Title: PLCH1, phospholipase C eta 1 in Sus scrofa

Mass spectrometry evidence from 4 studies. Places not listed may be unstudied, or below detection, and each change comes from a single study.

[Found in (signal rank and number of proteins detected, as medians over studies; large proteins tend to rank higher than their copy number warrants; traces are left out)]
• ileum	#2300 of 3300 (1 study)
• anterior pituitary cells	#3700 of 6400 (1 study)
• pancreatic ductal organoids	#5300 of 8300 (1 study)

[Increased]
• longissimus dorsi muscle of large-body Lijiang pigs; 6 months vs 0 months old, large-body Lijiang pigs: 6× (n=3)
• longissimus dorsi muscle of small-body Lijiang pigs; 6 months vs 0 months old, small-body Lijiang pigs: 3.7× (n=3)